sthA Soluble pyridine nucleotide transhydrogenase, Proteus mirabilis

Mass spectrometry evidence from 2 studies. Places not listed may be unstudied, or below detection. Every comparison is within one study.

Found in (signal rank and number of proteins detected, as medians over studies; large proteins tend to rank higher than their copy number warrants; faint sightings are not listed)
  biofilm (Proteus mirabilis with Escherichia coli with Enterococcus faecalis) | no. 670 of 5700 (1 study)
  biofilm (Proteus mirabilis with Escherichia coli) | no. 660 of 5300 (1 study)
  biofilm (Proteus mirabilis with Enterococcus faecalis) | no. 700 of 5000 (1 study)
  cultured cells | no. 700 of 1700 (1 study)